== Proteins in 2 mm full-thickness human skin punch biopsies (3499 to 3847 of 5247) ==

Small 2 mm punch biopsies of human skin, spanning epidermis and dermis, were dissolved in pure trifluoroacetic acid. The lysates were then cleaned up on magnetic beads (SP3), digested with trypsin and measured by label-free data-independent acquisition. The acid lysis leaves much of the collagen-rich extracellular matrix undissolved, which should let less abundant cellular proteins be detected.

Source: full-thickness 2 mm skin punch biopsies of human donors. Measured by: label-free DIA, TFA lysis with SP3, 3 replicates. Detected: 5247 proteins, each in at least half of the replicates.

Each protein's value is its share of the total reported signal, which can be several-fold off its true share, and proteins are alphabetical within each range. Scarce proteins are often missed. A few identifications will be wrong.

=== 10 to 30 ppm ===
Protein argonaute-3 (AGO3); Polyunsaturated fatty acid lipoxygenase ALOX15 (ALOX15); Activating signal cointegrator 1 complex subunit 3 (ASCC3); Tether containing UBX domain for GLUT4 (ASPSCR1); Lys-63-specific deubiquitinase BRCC36 (BRCC3); Calpain-5 (CAPN5); Cyclin-dependent kinase 2 (CDK2); COMM domain-containing protein 9 (COMMD9); Carboxypeptidase B2 (CPB2); Disabled homolog 2 (DAB2); Deoxycytidylate deaminase (DCTD); ATP-dependent RNA helicase DDX39A (DDX39A); Dematin (DMTN); Epsin-2 (EPN2); 5'-deoxynucleotidase HDDC2 (HDDC2); Homer protein homolog 3 (HOMER3); Iduronate 2-sulfatase (IDS); Delta(14)-sterol reductase LBR (LBR); Alpha-2-macroglobulin receptor-associated protein (LRPAP1); Major facilitator superfamily domain-containing protein 10 (MFSD10); Migration and invasion enhancer 1 (MIEN1); Large ribosomal subunit protein uL1m (MRPL1).
Ribosome-recycling factor, mitochondrial (MRRF); NADH dehydrogenase [ubiquinone] 1 alpha subcomplex subunit 7 (NDUFA7); Nischarin (NISCH); Pleckstrin homology-like domain family B member 1 (PHLDB1); Pleckstrin homology domain-containing family F member 2 (PLEKHF2); DNA-directed RNA polymerase III subunit RPC3 (POLR3C); Protein phosphatase 1 regulatory subunit 12C (PPP1R12C); Pre-mRNA-splicing factor RBM22 (RBM22); SH3 domain-binding glutamic acid-rich-like protein 2 (SH3BGRL2); Sialate O-acetylesterase (SIAE); Alpha-globin transcription factor CP2 (TFCP2); Protein-glutamine gamma-glutamyltransferase 5 (TGM5); E3 ubiquitin-protein ligase TRIM21 (TRIM21); Ubiquitin-protein ligase E3C (UBE3C); E3 ubiquitin-protein ligase XIAP (XIAP).

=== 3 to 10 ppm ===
Alanyl-tRNA editing protein Aarsd1 (AARSD1); Peroxisomal acyl-coenzyme A oxidase 3 (ACOX3); Lysosomal acid phosphatase (ACP2); Long-chain-fatty-acid--CoA ligase 4 (ACSL4); Acylphosphatase-2 (ACYP2); Double-stranded RNA-specific editase 1 (ADARB1); Adhesion G protein-coupled receptor E5 (ADGRE5); 2-aminoethanethiol dioxygenase (ADO).
LIM domain-containing protein ajuba (AJUBA); RAC-alpha serine/threonine-protein kinase (AKT1); Proline-rich AKT1 substrate 1 (AKT1S1); Succinate-semialdehyde dehydrogenase, mitochondrial (ALDH5A1); ALS2 C-terminal-like protein (ALS2CL); N-acetylglucosamine-6-phosphate deacetylase (AMDHD2); AMP deaminase 2 (AMPD2); Ankyrin repeat domain-containing protein 13A (ANKRD13A).
Serine/threonine-protein phosphatase 6 regulatory ankyrin repeat subunit B (ANKRD44); Anoctamin-1 (ANO1); Methylthioribulose-1-phosphate dehydratase (APIP); Apolipoprotein F (APOF); MICOS complex subunit MIC26 (APOO); ADP-ribosylation factor GTPase-activating protein 3 (ARFGAP3); Rho GTPase-activating protein 32 (ARHGAP32); Rho guanine nucleotide exchange factor 12 (ARHGEF12).
ADP-ribosylation factor-like protein 6-interacting protein 4 (ARL6IP4); Arf-GAP with SH3 domain, ANK repeat and PH domain-containing protein 1 (ASAP1); Set1/Ash2 histone methyltransferase complex subunit ASH2 (ASH2L); Probable bifunctional dTTP/UTP pyrophosphatase/methyltransferase protein (ASMTL); Autophagy protein 5 (ATG5); Ataxin-3 (ATXN3); BAG family molecular chaperone regulator 5 (BAG5); BAR/IMD domain-containing adapter protein 2-like 1 (BAIAP2L1).
Mitochondrial chaperone BCS1 (BCS1L); BICD family-like cargo adapter 2 (BICDL2); BH3-interacting domain death agonist (BID); Biogenesis of lysosome-related organelles complex 1 subunit 3 (BLOC1S3); BCL2/adenovirus E1B 19 kDa protein-interacting protein 2 (BNIP2); Serine hydrolase BPHL (BPHL); Butyrophilin subfamily 3 member A3 (BTN3A3/BTN3A1/BTN3A2); Carbonic anhydrase 5B, mitochondrial (CA5B).
Caspase-6 (CASP6); Core-binding factor subunit beta (CBFB); Coiled-coil domain-containing protein 22 (CCDC22); Endosialin (CD248); CD82 antigen (CD82); Cyclin-dependent kinase 11B (CDK11B/CDK11A); Phosphatidate cytidylyltransferase 2 (CDS2); CCAAT/enhancer-binding protein beta (CEBPB).
Chromosome alignment-maintaining phosphoprotein 1 (CHAMP1); CLIP-associating protein 1 (CLASP1); COMM domain-containing protein 6 (COMMD6); COMM domain-containing protein 7 (COMMD7); NADPH-dependent 3-demethoxyubiquinone 3-hydroxylase, mitochondrial (COQ7); Cleavage and polyadenylation specificity factor subunit 3 (CPSF3); Beta/gamma crystallin domain-containing protein 2 (CRYBG2); Cysteine and glycine-rich protein 2 (CSRP2).
Cleavage stimulation factor subunit 1 (CSTF1); Cathepsin S (CTSS); Spliceosome-associated protein CWC15 homolog (CWC15); Cytochrome b-245 chaperone 1 (CYBC1); Cytochrome P450 4F12 (CYP4F12); Lanosterol 14-alpha demethylase (CYP51A1); Probable ATP-dependent RNA helicase DDX27 (DDX27); Disks large homolog 2 (DLG2).
DnaJ homolog subfamily A member 3, mitochondrial (DNAJA3); Dedicator of cytokinesis protein 11 (DOCK11); Dedicator of cytokinesis protein 9 (DOCK9); Dynein light chain Tctex-type 3 (DYNLT3); Enoyl-CoA delta isomerase 2 (ECI2); Endothelial differentiation-related factor 1 (EDF1); Embryonal Fyn-associated substrate (EFS); Translation initiation factor eIF2B subunit gamma (EIF2B3).
Eukaryotic translation initiation factor 2D (EIF2D); Engulfment and cell motility protein 3 (ELMO3); ER membrane protein complex subunit 2 (EMC2); Endoplasmic reticulum membrane protein complex subunit 7 (EMC7); Ephrin type-B receptor 6 (EPHB6); EPM2A-interacting protein 1 (EPM2AIP1); Endoplasmic reticulum-Golgi intermediate compartment protein 2 (ERGIC2); Erlin-1 (ERLIN1).
Exosome complex component MTR3 (EXOSC6); Exosome complex component RRP45 (EXOSC9); Constitutive coactivator of peroxisome proliferator-activated receptor gamma (FAM120B); Protein FAM98A (FAM98A); F-box only protein 22 (FBXO22); F-box/SPRY domain-containing protein 1 (FBXO45); Fetuin-B (FETUB); FERM domain-containing protein 4A (FRMD4A).
FERM domain-containing protein 8 (FRMD8); Glutamate--cysteine ligase regulatory subunit (GCLM); ADP-ribosylation factor-binding protein GGA1 (GGA1); Gamma-glutamylaminecyclotransferase (GGACT); GTPase IMAP family member 4 (GIMAP4); Guanine nucleotide-binding protein G(o) subunit alpha (GNAO1); Guanine nucleotide-binding protein G(I)/G(S)/G(O) subunit gamma-2 (GNG2); Golgi integral membrane protein 4 (GOLIM4).
Golgi phosphoprotein 3 (GOLPH3); Golgi reassembly-stacking protein 1 (GORASP1); Gasdermin-C (GSDMC); Glutathione S-transferase A3 (GSTA3); Histone deacetylase 5 (HDAC5); Hepatoma-derived growth factor-related protein 3 (HDGFL3); Hepatocyte growth factor activator serine protease (HGFAC); Abasic site processing protein HMCES (HMCES).
Heme oxygenase 1 (HMOX1); Histone PARylation factor 1 (HPF1); Hematopoietic prostaglandin D synthase (HPGDS); Heat shock 70 kDa protein 12A (HSPA12A); Heat shock 70 kDa protein 12B (HSPA12B); Putative hydroxypyruvate isomerase (HYI); Pro-interleukin-16 (IL16); Interleukin-36 receptor antagonist protein (IL36RN).
Integrator complex subunit 5 (INTS5); Importin-11 (IPO11); Importin-4 (IPO4); Probable E3 ubiquitin-protein ligase IRF2BPL (IRF2BPL); Immunoglobulin superfamily containing leucine-rich repeat protein (ISLR); Integrin alpha-1 (ITGA1); Integrin alpha-M (ITGAM); Intersectin-2 (ITSN2).
Protein IWS1 homolog (IWS1); Voltage-gated potassium channel subunit beta-2 (KCNAB2); Lysine-specific histone demethylase 1A (KDM1A); Keratin, type I cuticular Ha1 (KRT31); Lethal(2) giant larvae protein homolog 1 (LLGL1); Leucine-rich repeat-containing protein 40 (LRRC40); E3 ubiquitin-protein ligase LRSAM1 (LRSAM1); Epididymis-specific alpha-mannosidase (MAN2B2).
Mitochondrial calcium uniporter regulator 1 (MCUR1); Mediator of RNA polymerase II transcription subunit 23 (MED23); Methionine aminopeptidase 1 (METAP1); Microsomal glutathione S-transferase 1 (MGST1); MICAL-like protein 1 (MICALL1); Methylmalonic aciduria type A protein, mitochondrial (MMAA); MORC family CW-type zinc finger protein 3 (MORC3); Mitochondrial pyruvate carrier 2 (MPC2).
Large ribosomal subunit protein uL15m (MRPL15); Large ribosomal subunit protein mL46 (MRPL46); Small ribosomal subunit protein mS22 (MRPS22); Small ribosomal subunit protein mS34 (MRPS34); Small ribosomal subunit protein mS35 (MRPS35); Myocardin-related transcription factor B (MRTFB); Phosphatidylinositol-3-phosphate phosphatase MTMR1 (MTMR1); Methionine synthase (MTR).
Metaxin-2 (MTX2); Myb-binding protein 1A (MYBBP1A); Myeloid differentiation primary response protein MyD88 (MYD88); Unconventional myosin-Ig (MYO1G); N-alpha-acetyltransferase 25, NatB auxiliary subunit (NAA25); Alpha-N-acetylgalactosaminidase (NAGA); NBAS subunit of NRZ tethering complex (NBAS); Neurocalcin-delta (NCALD).
Neural cell adhesion molecule 1 (NCAM1); Neutrophil cytosol factor 2 (NCF2); NADH dehydrogenase [ubiquinone] 1 alpha subcomplex assembly factor 4 (NDUFAF4); NF-kappa-B inhibitor alpha (NFKBIA); MKI67 FHA domain-interacting nucleolar phosphoprotein (NIFK); NACHT, LRR and PYD domains-containing protein 10 (NLRP10); Nucleolar complex protein 3 homolog (NOC3L); Nucleolar complex protein 4 homolog (NOC4L).
Nitric oxide synthase-interacting protein (NOSIP); Nuclear receptor 2C2-associated protein (NR2C2AP); Nuclear receptor-binding protein (NRBP1); Neuropilin-1 (NRP1); N-terminal Xaa-Pro-Lys N-methyltransferase 1 (NTMT1); NEDD8 ultimate buster 1 (NUB1); Tudor-interacting repair regulator protein (NUDT16L1); Bis(5'-nucleosyl)-tetraphosphatase [asymmetrical] (NUDT2).
Diphosphoinositol polyphosphate phosphohydrolase 1 (NUDT3); ADP-ribose pyrophosphatase, mitochondrial (NUDT9); Nuclear RNA export factor 1 (NXF1); ADP-ribose glycohydrolase OARD1 (OARD1); Partitioning defective 6 homolog gamma (PARD6G); Protein mono-ADP-ribosyltransferase PARP9 (PARP9); Protein polybromo-1 (PBRM1); Pyruvate carboxylase, mitochondrial (PC).
Protocadherin-1 (PCDH1); PCI domain-containing protein 2 (PCID2); Ethanolamine-phosphate cytidylyltransferase (PCYT2); Protein RRP5 homolog (PDCD11); Retinal rod rhodopsin-sensitive cGMP 3',5'-cyclic phosphodiesterase subunit delta (PDE6D); [Pyruvate dehydrogenase [acetyl-transferring]]-phosphatase 1, mitochondrial (PDP1); 3-phosphoinositide-dependent protein kinase 1 (PDPK1/PDPK2P); PDZ domain-containing protein 11 (PDZD11).
Phosphoribosylformylglycinamidine synthase (PFAS); Prefoldin subunit 6 (PFDN6); 6-phosphofructo-2-kinase/fructose-2,6-bisphosphatase 3 (PFKFB3); Geranylgeranyl transferase type-1 subunit beta (PGGT1B); Phosphatase and actin regulator 4 (PHACTR4); PHD finger-like domain-containing protein 5A (PHF5A); Phytanoyl-CoA hydroxylase-interacting protein (PHYHIP); Phosphatidylinositol 4-kinase alpha (PI4KA).
Plakophilin-4 (PKP4); Xaa-Arg dipeptidase (PM20D2); Calcium-independent phospholipase A2-gamma (PNPLA8); Pyridoxine-5'-phosphate oxidase (PNPO); DNA-directed RNA polymerases I and III subunit RPAC2 (POLR1D); Serine/threonine-protein phosphatase PP1-gamma catalytic subunit (PPP1CC); Nuclear inhibitor of protein phosphatase 1 (PPP1R8); Serine/threonine-protein phosphatase 4 regulatory subunit 3A (PPP4R3A).
5'-AMP-activated protein kinase subunit beta-1 (PRKAB1); cAMP-dependent protein kinase catalytic subunit beta (PRKACB); Phosphoribosyl pyrophosphate synthase-associated protein 2 (PRPSAP2); Protein-tyrosine kinase 2-beta (PTK2B); Periodic tryptophan protein 2 homolog (PWP2); Nicotinate-nucleotide pyrophosphorylase [carboxylating] (QPRT); Rab11 family-interacting protein 1 (RAB11FIP1); Ras-related protein Rab-22A (RAB22A).
Ras-related protein Rab-27A (RAB27A); Ras-related protein Rab-32 (RAB32); Ras-related protein Rab-34 (RAB34); Guanine nucleotide exchange factor for Rab-3A (RAB3IL1); Rab GTPase-activating protein 1 (RABGAP1); Geranylgeranyl transferase type-2 subunit alpha (RABGGTA); Ankycorbin (RAI14); Ras-associated and pleckstrin homology domains-containing protein 1 (RAPH1).
Ras GTPase-activating protein 1 (RASA1); RanBP-type and C3HC4-type zinc finger-containing protein 1 (RBCK1); RNA-binding protein 33 (RBM33); Rabenosyn-5 (RBSN); Retinol dehydrogenase 13 (RDH13); RalBP1-associated Eps domain-containing protein 1 (REPS1); Antiviral innate immune response receptor RIG-I (RIGI); Ras and Rab interactor 1 (RIN1).
Ribosomal protein uL30-like (RPL7L1); Ras-related protein R-Ras2 (RRAS2); Myotubularin-related protein 5 (SBF1); SR-related and CTD-associated factor 4 (SCAF4); Scinderin (SCIN); Selenocysteine lyase (SCLY); Secernin-3 (SCRN3); Stromal cell-derived factor 2 (SDF2).
Stromal cell-derived factor 2-like protein 1 (SDF2L1); Protein transport protein Sec24B (SEC24B); Protein sel-1 homolog 1 (SEL1L); Thioredoxin reductase-like selenoprotein T (SELENOT); Serpin B13 (SERPINB13); Secreted frizzled-related protein 2 (SFRP2); Mitochondrial glutathione transporter SLC25A40 (SLC25A40); Amino acid transporter heavy chain SLC3A2 (SLC3A2).
Schlafen family member 5 (SLFN5); SWI/SNF-related matrix-associated actin-dependent regulator of chromatin subfamily A member 4 (SMARCA4); Serine/threonine-protein kinase SMG1 (SMG1); Sphingomyelin phosphodiesterase 4 (SMPD4); Synaptosomal-associated protein 23 (SNAP23); Synaptosomal-associated protein 29 (SNAP29); Sorting nexin-21 (SNX21); Sorting nexin-33 (SNX33).
Sorting nexin-8 (SNX8); SRSF protein kinase 2 (SRPK2); Serine/threonine-protein kinase 26 (STK26); Serine/threonine-protein kinase 38-like (STK38L); Syntaxin-5 (STX5); Syntaxin-binding protein 1 (STXBP1); SURP and G-patch domain-containing protein 1 (SUGP1); Synapse-associated protein 1 (SYAP1).
Threonine--tRNA ligase, mitochondrial (TARS2); TBC1 domain family member 13 (TBC1D13); TBC1 domain family member 22A (TBC1D22A); TBC1 domain family member 4 (TBC1D4); Tubulin-specific chaperone C (TBCC); Transducin beta-like protein 3 (TBL3); Telomeric repeat-binding factor 2-interacting protein 1 (TERF2IP); Testis-expressed protein 10 (TEX10).
Testis-expressed protein 264 (TEX264); Threonine synthase-like 1 (THNSL1); THO complex subunit 2 (THOC2); Thimet oligopeptidase (THOP1); Mitochondrial import inner membrane translocase subunit Tim13 (TIMM13); Mitochondrial import inner membrane translocase subunit Tim9 (TIMM9); Metalloproteinase inhibitor 1 (TIMP1); Transmembrane emp24 domain-containing protein 1 (TMED1).
Transmembrane protein 119 (TMEM119); Transmembrane protein 65 (TMEM65); Tropomodulin-1 (TMOD1); Tropomodulin-2 (TMOD2); Protein O-mannosyl-transferase TMTC3 (TMTC3); Tumor necrosis factor alpha-induced protein 2 (TNFAIP2); Tumor necrosis factor alpha-induced protein 8 (TNFAIP8); Tumor necrosis factor alpha-induced protein 8-like protein 2 (TNFAIP8L2).
Torsin-1A (TOR1A); Torsin-1A-interacting protein 2 (TOR1AIP2); TP53-binding protein 1 (TP53BP1); EKC/KEOPS complex subunit TP53RK (TP53RK); Tumor protein p63-regulated gene 1 protein (TPRG1); Trafficking protein particle complex subunit 6B (TRAPPC6B); Activating signal cointegrator 1 (TRIP4); Tetratricopeptide repeat protein 19, mitochondrial (TTC19).
Tetratricopeptide repeat protein 38 (TTC38); Thioredoxin domain-containing protein 9 (TXNDC9); UDP-N-acetylhexosamine pyrophosphorylase (UAP1); Ubiquitin-like modifier-activating enzyme 7 (UBA7); Ubiquitin-associated domain-containing protein 1 (UBAC1); Ubiquitin-conjugating enzyme E2 H (UBE2H); Ufm1-specific protease 2 (UFSP2); Ubiquinol-cytochrome c reductase complex assembly factor 1 (UQCC1).
Ubiquitin-related modifier 1 (URM1); Ubiquitin carboxyl-terminal hydrolase 19 (USP19); Ubiquitin carboxyl-terminal hydrolase 4 (USP4); Vesicle-associated membrane protein 7 (VAMP7); Vacuolar protein sorting-associated protein 26C (VPS26C); Vacuolar protein sorting-associated protein 33A (VPS33A); Vesicle transport through interaction with t-SNAREs homolog 1B (VTI1B); Wings apart-like protein homolog (WAPL).
Putative WAS protein family homolog 3 (WASH3P/WASH2P); WD repeat-containing protein 47 (WDR47); Methylosome protein WDR77 (WDR77); ATPase WRNIP1 (WRNIP1); Protein YIPF3 (YIPF3); Zinc finger CCCH domain-containing protein 18 (ZC3H18); Zinc finger CCCH domain-containing protein 4 (ZC3H4); Zinc finger CCCH-type antiviral protein 1-like (ZC3HAV1L).